== plr1 – Pyridoxal reductase in Schizosaccharomyces pombe ==

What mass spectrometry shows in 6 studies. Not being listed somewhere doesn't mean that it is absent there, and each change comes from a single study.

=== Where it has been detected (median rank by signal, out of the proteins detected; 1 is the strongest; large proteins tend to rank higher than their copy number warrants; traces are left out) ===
• cultured cells | #310 of 1800 (4 studies, 250 to 450)

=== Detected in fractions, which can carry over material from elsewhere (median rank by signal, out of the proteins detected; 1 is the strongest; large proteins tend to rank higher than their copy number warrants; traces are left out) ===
• cultured cells, culture medium | #340 of 2800 (1 study)

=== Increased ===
• phosphate-free medium for 4 h vs before starvation [Schizosaccharomyces pombe whole-cell lysates]: 1.6-fold
• phosphate-free medium for 8 h vs before starvation [Schizosaccharomyces pombe whole-cell lysates]: 2.1-fold
• phosphate-free medium for 12 h vs before starvation [Schizosaccharomyces pombe whole-cell lysates]: 2.2-fold
• phosphate-free medium for 24 h vs before starvation [Schizosaccharomyces pombe whole-cell lysates]: 2.2-fold
• phosphate starvation for 12 h vs phosphate-replete medium [culture medium of Schizosaccharomyces pombe cells grown in defined synthetic medium for 12 h]: 12-fold (n=3)